# hemB (porphobilinogen synthase) in Haloferax volcanii [HVO_0087]

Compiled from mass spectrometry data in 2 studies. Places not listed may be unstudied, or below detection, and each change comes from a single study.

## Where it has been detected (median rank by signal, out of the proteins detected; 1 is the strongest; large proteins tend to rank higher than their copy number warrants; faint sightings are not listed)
cultured cells  #240 of 2200 (1 study)

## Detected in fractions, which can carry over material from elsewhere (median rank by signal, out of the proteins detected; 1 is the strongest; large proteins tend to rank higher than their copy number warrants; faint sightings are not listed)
cultured cells, soluble fraction  #280 of 2200 (1 study)
cultured cells, membranes  #480 of 2200 (1 study)